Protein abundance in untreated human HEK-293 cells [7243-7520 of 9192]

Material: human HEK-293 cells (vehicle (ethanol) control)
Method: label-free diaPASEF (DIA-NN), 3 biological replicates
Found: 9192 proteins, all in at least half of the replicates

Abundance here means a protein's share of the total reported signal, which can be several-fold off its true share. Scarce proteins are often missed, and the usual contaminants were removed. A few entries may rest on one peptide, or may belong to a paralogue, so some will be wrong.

rank,symbol,accession,protein_name,share (ppm)
7243,KLHL29,Q96CT2,Kelch-like protein 29,11
7244,PIEZO1,Q92508,Piezo-type mechanosensitive ion channel component 1,11
7245,PLEKHA8,Q96JA3,Pleckstrin homology domain-containing family A member 8,11
7246,ADGRL1,O94910,Adhesion G protein-coupled receptor L1,11
7247,WNK3,Q9BYP7,Serine/threonine-protein kinase WNK3,11
7248,SREK1IP1,Q8N9Q2,Protein SREK1IP1,11
7249,C1orf226,A1L170,Uncharacterized protein C1orf226,11
7250,LENG9,Q96B70,Leukocyte receptor cluster member 9,11
7251,ARV1,Q9H2C2,Protein ARV1,11
7252,ZFP62,Q8NB50,Zinc finger protein 62 homolog,11
7253,CCDC126,Q96EE4,Coiled-coil domain-containing protein 126,11
7254,ITPRID2,P28290,Protein ITPRID2,11
7255,SQOR,Q9Y6N5,"Sulfide:quinone oxidoreductase, mitochondrial",11
7256,LRIG2,O94898,Leucine-rich repeats and immunoglobulin-like domains protein 2,11
7257,R3HCC1L,Q7Z5L2,Coiled-coil domain-containing protein R3HCC1L,11
7258,YIPF2,Q9BWQ6,Protein YIPF2,11
7259,CARMIL2,Q6F5E8,"Capping protein, Arp2/3 and myosin-I linker protein 2",11
7260,BSCL2,Q96G97,Seipin,11
7261,HOXA4,Q00056,Homeobox protein Hox-A4,11
7262,CLIP2,Q9UDT6,CAP-Gly domain-containing linker protein 2,11
7263,SMTN,P53814,Smoothelin,11
7264,SLC25A16,P16260,Solute carrier family 25 member 16,11
7265,FAM222B,Q8WU58,Protein FAM222B,11
7266,EEF1AKMT2,Q5JPI9,EEF1A lysine methyltransferase 2,11
7267,SLC66A2,Q8N2U9,Solute carrier family 66 member 2,11
7268,SLC6A8,P48029,Sodium- and chloride-dependent creatine transporter 1,11
7269,DYNLL2,Q96FJ2,"Dynein light chain 2, cytoplasmic",11
7270,RNF13,O43567,E3 ubiquitin-protein ligase RNF13,11
7271,FBXW8,Q8N3Y1,F-box/WD repeat-containing protein 8,11
7272,IGFBP2,P18065,Insulin-like growth factor-binding protein 2,11
7273,MAGI3,Q5TCQ9,"Membrane-associated guanylate kinase, WW and PDZ domain-containing protein 3",11
7274,FNIP1,Q8TF40,Folliculin-interacting protein 1,11
7275,OGDHL,Q9ULD0,"2-oxoglutarate dehydrogenase-like, mitochondrial",11
7276,TUFT1,Q9NNX1,Tuftelin,11
7277,KATNIP,O60303,Katanin-interacting protein,11
7278,IL13RA1,P78552,Interleukin-13 receptor subunit alpha-1,11
7279,CCDC18,Q5T9S5,Coiled-coil domain-containing protein 18,11
7280,TAF9,Q16594,Transcription initiation factor TFIID subunit 9,11
7281,STN1,Q9H668,CST complex subunit STN1,11
7282,LY75,O60449,Lymphocyte antigen 75,11
7283,JCAD,Q9P266,Junctional cadherin 5-associated protein,11
7284,UNC93B1,Q9H1C4,Protein unc-93 homolog B1,11
7285,ZNF688,P0C7X2,Zinc finger protein 688,11
7286,PPP1R37,O75864,Protein phosphatase 1 regulatory subunit 37,11
7287,KAT14,Q9H8E8,Cysteine-rich protein 2-binding protein,11
7288,GORASP1,Q9BQQ3,Golgi reassembly-stacking protein 1,11
7289,SZT2,Q5T011,KICSTOR complex protein SZT2,11
7290,RNF115,Q9Y4L5,E3 ubiquitin-protein ligase RNF115,11
7291,NFKBIA,P25963,NF-kappa-B inhibitor alpha,11
7292,PIGL,Q9Y2B2,N-acetylglucosaminyl-phosphatidylinositol de-N-acetylase,11
7293,CEP128,Q6ZU80,Centrosomal protein of 128 kDa,11
7294,SPG11,Q96JI7,Spatacsin,11
7295,CACNB3,P54284,Voltage-dependent L-type calcium channel subunit beta-3,11
7296,FCGRT,P55899,IgG receptor FcRn large subunit p51,11
7297,KRIT1,O00522,Krev interaction trapped protein 1,11
7298,PITX2,Q99697,Pituitary homeobox 2,11
7299,CRACD,Q6ZU35,Capping protein-inhibiting regulator of actin dynamics,11
7300,BAG1,Q99933,BAG family molecular chaperone regulator 1,11
7301,GRAMD1B,Q3KR37,Protein Aster-B,11
7302,ARHGEF17,Q96PE2,Rho guanine nucleotide exchange factor 17,11
7303,FAM204A,Q9H8W3,Protein FAM204A,11
7304,HVCN1,Q96D96,Voltage-gated hydrogen channel 1,11
7305,CRELD1,Q96HD1,Protein disulfide isomerase CRELD1,11
7306,PNPLA8,Q9NP80,Calcium-independent phospholipase A2-gamma,11
7307,GUCY1B1,Q02153,Guanylate cyclase soluble subunit beta-1,11
7308,EPHB2,P29323,Ephrin type-B receptor 2,11
7309,CHMP4C,Q96CF2,Charged multivesicular body protein 4c,11
7310,AMOT,Q4VCS5,Angiomotin,11
7311,GCHFR,P30047,GTP cyclohydrolase 1 feedback regulatory protein,11
7312,NOL4L,Q96MY1,Nucleolar protein 4-like,11
7313,CPLANE1,Q9H799,Ciliogenesis and planar polarity effector 1,11
7314,VMA12,Q8N511,Vacuolar ATPase assembly protein VMA12,11
7315,FAM193B,Q96PV7,Protein FAM193B,11
7316,C6orf89,Q6UWU4,Bombesin receptor-activated protein C6orf89,11
7317,PHLDB2,Q86SQ0,Pleckstrin homology-like domain family B member 2,11
7318,NFATC3,Q12968,"Nuclear factor of activated T-cells, cytoplasmic 3",11
7319,RAB30,Q15771,Ras-related protein Rab-30,11
7320,CCDC178,Q5BJE1,Coiled-coil domain-containing protein 178,11
7321,ADAM11,O75078,Disintegrin and metalloproteinase domain-containing protein 11,11
7322,UBE2W,Q96B02,Ubiquitin-conjugating enzyme E2 W,11
7323,ERICH1,Q86X53,Glutamate-rich protein 1,11
7324,TPST1,O60507,Protein-tyrosine sulfotransferase 1,11
7325,RFXAP,O00287,Regulatory factor X-associated protein,11
7326,NIN,Q8N4C6,Ninein,11
7327,RBAK,Q9NYW8,RB-associated KRAB zinc finger protein,11
7328,SNAP91,O60641,Clathrin coat assembly protein AP180,11
7329,MIEF2,Q96C03,Mitochondrial dynamics protein MID49,11
7330,KCNAB2,Q13303,Voltage-gated potassium channel subunit beta-2,11
7331,NACC2,Q96BF6,Nucleus accumbens-associated protein 2,11
7332,CREB5,Q02930,Cyclic AMP-responsive element-binding protein 5,11
7333,RNF167,Q9H6Y7,E3 ubiquitin-protein ligase RNF167,11
7334,CNTFR,P26992,Ciliary neurotrophic factor receptor subunit alpha,11
7335,TRPC4AP,Q8TEL6,Short transient receptor potential channel 4-associated protein,11
7336,DNAL4,O96015,Dynein axonemal light chain 4,11
7337,RAD54L,Q92698,DNA repair and recombination protein RAD54-like,11
7338,TTC17,Q96AE7,Tetratricopeptide repeat protein 17,11
7339,TRAF4,Q9BUZ4,TNF receptor-associated factor 4,11
7340,AKAP7,Q9P0M2,A-kinase anchor protein 7 isoform gamma,11
7341,APPBP2,Q92624,Amyloid protein-binding protein 2,11
7342,TTC14,Q96N46,Tetratricopeptide repeat protein 14,11
7343,GKAP1,Q5VSY0,G kinase-anchoring protein 1,11
7344,TRIM36,Q9NQ86,E3 ubiquitin-protein ligase TRIM36,11
7345,EEIG2,Q5T8I3,EEIG family member 2,11
7346,MTNAP1,Q9BSJ5,Mitochondrial nucleoid-associated protein 1,11
7347,ZBED3,Q96IU2,Zinc finger BED domain-containing protein 3,11
7348,ALG1L2,C9J202,Putative glycosyltransferase ALG1L2,11
7349,CSGALNACT2,Q8N6G5,Chondroitin sulfate N-acetylgalactosaminyltransferase 2,11
7350,ZCCHC14,Q8WYQ9,Zinc finger CCHC domain-containing protein 14,11
7351,PLEKHG3,A1L390,Pleckstrin homology domain-containing family G member 3,11
7352,MET,P08581,Hepatocyte growth factor receptor,11
7353,OTUD3,Q5T2D3,OTU domain-containing protein 3,11
7354,ARVCF,O00192,Splicing regulator ARVCF,11
7355,RETREG1,Q9H6L5,Reticulophagy regulator 1,11
7356,STEAP1,Q9UHE8,STEAP1 protein,11
7357,IREB2,P48200,Iron-responsive element-binding protein 2,11
7358,BTD,P43251,Biotinidase,11
7359,GMEB2,Q9UKD1,Glucocorticoid modulatory element-binding protein 2,11
7360,MIER3,Q7Z3K6,Mesoderm induction early response protein 3,11
7361,FARS2,O95363,"Phenylalanine--tRNA ligase, mitochondrial",11
7362,ARLN,Q8WVX3,Sarcoplasmic/endoplasmic reticulum calcium ATPase regulator ARLN,11
7363,SYN2,Q92777,Synapsin-2,11
7364,DIPK1A,Q5T7M9,Divergent protein kinase domain 1A,11
7365,WWC2,Q6AWC2,Protein WWC2,11
7366,COL5A1,P20908,Collagen alpha-1(V) chain,11
7367,TEPSIN,Q96N21,AP-4 complex accessory subunit Tepsin,11
7368,ADGRG6,Q86SQ4,Adhesion G-protein coupled receptor G6,11
7369,HOXB6,P17509,Homeobox protein Hox-B6,11
7370,CIB1,Q99828,Calcium and integrin-binding protein 1,11
7371,FBXL15,Q9H469,F-box/LRR-repeat protein 15,11
7372,AFF1,P51825,AF4/FMR2 family member 1,11
7373,C5orf34,Q96MH7,Uncharacterized protein C5orf34,11
7374,ADAMTS1,Q9UHI8,A disintegrin and metalloproteinase with thrombospondin motifs 1,11
7375,SERF2,P84101,Small EDRK-rich factor 2,11
7376,ARHGAP28,Q9P2N2,Rho GTPase-activating protein 28,11
7377,ZNF829,Q3KNS6,Zinc finger protein 829,11
7378,C2orf49,Q9BVC5,Ashwin,11
7379,BBS5,Q8N3I7,BBSome complex member BBS5,11
7380,ANKRD16,Q6P6B7,Ankyrin repeat domain-containing protein 16,11
7381,FURIN,P09958,Furin,11
7382,RASA2,Q15283,Ras GTPase-activating protein 2,11
7383,FAM171A2,A8MVW0,Protein FAM171A2,11
7384,CHST10,O43529,Carbohydrate sulfotransferase 10,11
7385,EPC1,Q9H2F5,Enhancer of polycomb homolog 1,11
7386,EFCAB2,Q5VUJ9,Dynein regulatory complex protein 8,11
7387,ABCA7,Q8IZY2,Phospholipid-transporting ATPase ABCA7,11
7388,CYTH3,O43739,Cytohesin-3,11
7389,AMACR,Q9UHK6,Alpha-methylacyl-CoA racemase,11
7390,CSPP1,Q1MSJ5,Centrosome and spindle pole-associated protein 1,11
7391,SAV1,Q9H4B6,Protein salvador homolog 1,11
7392,CEP164,Q9UPV0,Centrosomal protein of 164 kDa,11
7393,BORCS6,Q96GS4,BLOC-1-related complex subunit 6,11
7394,PIK3C2B,O00750,Phosphatidylinositol 4-phosphate 3-kinase C2 domain-containing subunit beta,11
7395,MTBP,Q96DY7,Mdm2-binding protein,11
7396,SNRNP35,Q16560,U11/U12 small nuclear ribonucleoprotein 35 kDa protein,11
7397,ANKH,Q9HCJ1,Mineralization regulator ANKH,11
7398,UBN2,Q6ZU65,Ubinuclein-2,11
7399,SENP2,Q9HC62,Sentrin-specific protease 2,11
7400,OMA1,Q96E52,"Metalloendopeptidase OMA1, mitochondrial",11
7401,ZBTB14,O43829,Zinc finger and BTB domain-containing protein 14,11
7402,SH3BP5L,Q7L8J4,SH3 domain-binding protein 5-like,11
7403,LAMA5,O15230,Laminin subunit alpha-5,11
7404,AP1S3,Q96PC3,AP-1 complex subunit sigma-3,11
7405,RADIL,Q96JH8,Ras-associating and dilute domain-containing protein,11
7406,ICA1,Q05084,Islet cell autoantigen 1,11
7407,C1GALT1C1,Q96EU7,C1GALT1-specific chaperone 1,11
7408,SVIP,Q8NHG7,Small VCP/p97-interacting protein,11
7409,EVI5,O60447,Ecotropic viral integration site 5 protein homolog,11
7410,R3HDM2,Q9Y2K5,R3H domain-containing protein 2,11
7411,PLD2,O14939,Phospholipase D2,11
7412,ANAPC11,Q9NYG5,Anaphase-promoting complex subunit 11,11
7413,ITGB1BP1,O14713,Integrin beta-1-binding protein 1,10
7414,SHROOM2,Q13796,Protein Shroom2,10
7415,COL6A2,P12110,Collagen alpha-2(VI) chain,10
7416,ITPR1,Q14643,"Inositol 1,4,5-trisphosphate-gated calcium channel ITPR1",10
7417,ZNF845,Q96IR2,Zinc finger protein 845,10
7418,Mgu,P10746,Uroporphyrinogen-III synthase,10
7419,STING1,Q86WV6,Stimulator of interferon genes protein,10
7420,MFAP3,P55082,Microfibril-associated glycoprotein 3,10
7421,GLS2,Q9UI32,"Glutaminase liver isoform, mitochondrial",10
7422,KBTBD7,Q8WVZ9,Kelch repeat and BTB domain-containing protein 7,10
7423,TANC2,Q9HCD6,Protein TANC2,10
7424,FN3K,Q9H479,Fructosamine-3-kinase,10
7425,C14orf119,Q9NWQ9,Uncharacterized protein C14orf119,10
7426,RNF34,Q969K3,E3 ubiquitin-protein ligase RNF34,10
7427,CNRIP1,Q96F85,CB1 cannabinoid receptor-interacting protein 1,10
7428,EIF2AK3,Q9NZJ5,Eukaryotic translation initiation factor 2-alpha kinase 3,10
7429,MRNIP,Q6NTE8,MRN complex-interacting protein,10
7430,FLRT2,O43155,Leucine-rich repeat transmembrane protein FLRT2,10
7431,LPCAT4,Q643R3,Lysophospholipid acyltransferase LPCAT4,10
7432,ABTB3,A6QL63,Ankyrin repeat- and BTB/POZ domain-containing protein 3,10
7433,JADE1,Q6IE81,Protein Jade-1,10
7434,EURL,Q9NYK6,Protein EURL homolog,10
7435,IRF5,Q13568,Interferon regulatory factor 5,10
7436,LRIF1,Q5T3J3,Ligand-dependent nuclear receptor-interacting factor 1,10
7437,GTF3A,Q92664,Transcription factor IIIA,10
7438,VLDLR,P98155,Very low-density lipoprotein receptor,10
7439,SPIN2B,Q9BPZ2,Spindlin-2B,10
7440,TSTD2,Q5T7W7,Thiosulfate sulfurtransferase/rhodanese-like domain-containing protein 2,10
7441,DOT1L,Q8TEK3,"Histone-lysine N-methyltransferase, H3 lysine-79 specific",10
7442,CYHR1,Q6ZMK1,Cysteine and histidine-rich protein 1,10
7443,CENPP,Q6IPU0,Centromere protein P,10
7444,RGPD5,Q99666,RANBP2-like and GRIP domain-containing protein 5/6,10
7445,PPIP5K1,Q6PFW1,Inositol hexakisphosphate and diphosphoinositol-pentakisphosphate kinase 1,10
7446,FHIP1B,Q8N612,FHF complex subunit HOOK-interacting protein 1B,10
7447,SLC38A7,Q9NVC3,Sodium-coupled neutral amino acid transporter 7,10
7448,PDP2,Q9P2J9,"[Pyruvate dehydrogenase [acetyl-transferring]]-phosphatase 2, mitochondrial",10
7449,SLC25A14,O95258,Brain mitochondrial carrier protein 1,10
7450,BCL9L,Q86UU0,B-cell CLL/lymphoma 9-like protein,10
7451,ACSM3,Q53FZ2,"Acyl-coenzyme A synthetase ACSM3, mitochondrial",10
7452,HDAC4,P56524,Histone deacetylase 4,10
7453,ERICH5,Q6P6B1,Glutamate-rich protein 5,10
7454,DCAF12,Q5T6F0,DDB1- and CUL4-associated factor 12,10
7455,UBN1,Q9NPG3,Ubinuclein-1,10
7456,CREM,Q03060,cAMP-responsive element modulator,10
7457,SMIM26,A0A096LP01,Small integral membrane protein 26,10
7458,PCBP3,P57721,Poly(rC)-binding protein 3,10
7459,DSTYK,Q6XUX3,Dual serine/threonine and tyrosine protein kinase,10
7460,TFEB,P19484,Transcription factor EB,10
7461,TMEM120A,Q9BXJ8,Transmembrane protein 120A,10
7462,SCMH1,Q96GD3,Polycomb protein SCMH1,10
7463,YAF2,Q8IY57,YY1-associated factor 2,10
7464,HES1,Q14469,Transcription factor HES-1,10
7465,MED19,A0JLT2,Mediator of RNA polymerase II transcription subunit 19,10
7466,PPP1R12B,O60237,Protein phosphatase 1 regulatory subunit 12B,10
7467,SLC39A7,Q92504,Zinc transporter SLC39A7,10
7468,UBL3,O95164,Ubiquitin-like protein 3,10
7469,RMI1,Q9H9A7,RecQ-mediated genome instability protein 1,10
7470,ALS2,Q96Q42,Alsin,10
7471,NMNAT1,Q9HAN9,Nicotinamide/nicotinic acid mononucleotide adenylyltransferase 1,10
7472,GPRC5C,Q9NQ84,G-protein coupled receptor family C group 5 member C,10
7473,KMT2C,Q8NEZ4,Histone-lysine N-methyltransferase 2C,10
7474,MAP3K21,Q5TCX8,Mitogen-activated protein kinase kinase kinase 21,10
7475,TGFB1,P01137,Transforming growth factor beta-1 proprotein,10
7476,SAMTOR,Q1RMZ1,S-adenosylmethionine sensor upstream of mTORC1,10
7477,CCDC61,Q9Y6R9,Centrosomal protein CCDC61,10
7478,TYK2,P29597,Non-receptor tyrosine-protein kinase TYK2,10
7479,IPMK,Q8NFU5,Inositol polyphosphate multikinase,10
7480,TBC1D22B,Q9NU19,TBC1 domain family member 22B,10
7481,CEP72,Q9P209,Centrosomal protein of 72 kDa,10
7482,SOX17,Q9H6I2,Transcription factor SOX-17,10
7483,NBR1,Q14596,Next to BRCA1 gene 1 protein,10
7484,GLMP,Q8WWB7,Glycosylated lysosomal membrane protein,10
7485,ZNF131,P52739,Zinc finger protein 131,10
7486,DTX3L,Q8TDB6,E3 ubiquitin-protein ligase DTX3L,10
7487,GPATCH2,Q9NW75,G patch domain-containing protein 2,10
7488,TP73,O15350,Tumor protein p73,10
7489,SERGEF,Q9UGK8,Secretion-regulating guanine nucleotide exchange factor,10
7490,NEK6,Q9HC98,Serine/threonine-protein kinase Nek6,10
7491,GOLGA1,Q92805,Golgin subfamily A member 1,10
7492,USP54,Q70EL1,Ubiquitin carboxyl-terminal hydrolase 54,10
7493,MIS18BP1,Q6P0N0,Mis18-binding protein 1,10
7494,BST2,Q10589,Bone marrow stromal antigen 2,10
7495,UPF3A,Q9H1J1,Regulator of nonsense transcripts 3A,10
7496,B4GALT7,Q9UBV7,"Beta-1,4-galactosyltransferase 7",10
7497,BCL2L1,Q07817,Bcl-2-like protein 1,10
7498,CENPB,P07199,Major centromere autoantigen B,10
7499,TMUB2,Q71RG4,Transmembrane and ubiquitin-like domain-containing protein 2,10
7500,FHIP2B,Q86V87,FHF complex subunit HOOK-interacting protein 2B,10
7501,KANSL1,Q7Z3B3,KAT8 regulatory NSL complex subunit 1,10
7502,LRFN1,Q9P244,Leucine-rich repeat and fibronectin type III domain-containing protein 1,10
7503,RHOU,Q7L0Q8,Rho-related GTP-binding protein RhoU,10
7504,NDUFAF6,Q330K2,"NADH dehydrogenase (ubiquinone) complex I, assembly factor 6",10
7505,LIFR,P42702,Leukemia inhibitory factor receptor,10
7506,MEX3B,Q6ZN04,RNA-binding protein MEX3B,10
7507,STK32C,Q86UX6,Serine/threonine-protein kinase 32C,10
7508,GINM1,Q9NU53,Glycoprotein integral membrane protein 1,10
7509,CRYBG3,Q68DQ2,Very large A-kinase anchor protein,10
7510,DENND2B,P78524,DENN domain-containing protein 2B,10
7511,TMEM135,Q86UB9,Transmembrane protein 135,10
7512,ZNF518A,Q6AHZ1,Zinc finger protein 518A,10
7513,RIOK3,O14730,Serine/threonine-protein kinase RIO3,10
7514,RPS6KA2,Q15349,Ribosomal protein S6 kinase alpha-2,10
7515,MAST2,Q6P0Q8,Microtubule-associated serine/threonine-protein kinase 2,10
7516,TMEM131,Q92545,Transmembrane protein 131,10
7517,PRPH,P41219,Peripherin,10
7518,CELSR2,Q9HCU4,Cadherin EGF LAG seven-pass G-type receptor 2,10
7519,FAM219A,Q8IW50,Protein FAM219A,10
7520,DENND5B,Q6ZUT9,DENN domain-containing protein 5B,10